# TG 18:0_40:10

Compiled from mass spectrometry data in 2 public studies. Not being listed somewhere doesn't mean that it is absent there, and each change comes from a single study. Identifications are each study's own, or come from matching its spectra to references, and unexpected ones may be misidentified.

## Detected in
* liver (Mus musculus)  1 study
* liver tumor (Mus musculus)  1 study

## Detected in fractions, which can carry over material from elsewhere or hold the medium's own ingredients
* SH-SY5Y cells, endolysosomes (Homo sapiens)  1 study

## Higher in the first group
* high fat diet vs control diet, both PBS injected [liver of adult male C57BL/6N mice]: 4.3x (n=4)